Title: Metabolites identified in human urine by reversed-phase LC-MS/MS in positive ion mode

A human urine sample was analysed by reversed-phase liquid chromatography with positive electrospray mass spectrometry, as part of a study comparing full-scan, data-dependent and data-independent acquisition. Compounds were named by matching their fragment spectra to reference libraries, so only metabolites that ionise and fragment well under these conditions appear.

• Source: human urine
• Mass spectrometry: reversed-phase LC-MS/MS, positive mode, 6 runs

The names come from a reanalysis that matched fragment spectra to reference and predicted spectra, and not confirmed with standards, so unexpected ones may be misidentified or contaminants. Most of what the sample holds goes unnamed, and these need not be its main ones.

Phenylacetylglutamine: seen in 6 of 6 runs; Hippuric acid: seen in 5 of 6 runs; Phenylalanine: seen in 4 of 6 runs; N6,N6,N6-Trimethyllysine: seen in 3 of 6 runs; N6-Succinyladenosine: seen in 3 of 6 runs; N6-Threonylcarbamoyladenosine: seen in 3 of 6 runs; Tyrosine: seen in 3 of 6 runs; 1-Methylxanthine: seen in 2 of 6 runs; 2-Furoylglycine: seen in 2 of 6 runs; N-Acetylcarnosine: seen in 2 of 6 runs.

Phenylacetylglutamine and hippuric acid are classic urinary conjugates formed when the liver processes aromatic acids produced by gut bacteria. 1-Methylxanthine and 2-furoylglycine are commonly linked to coffee intake. N6-succinyladenosine is an excreted by-product of purine nucleotide synthesis, and N6-threonylcarbamoyladenosine is a modified nucleoside released by transfer RNA turnover. The six runs are repeat analyses of a single urine sample, so they reflect detection consistency, not variation between individuals.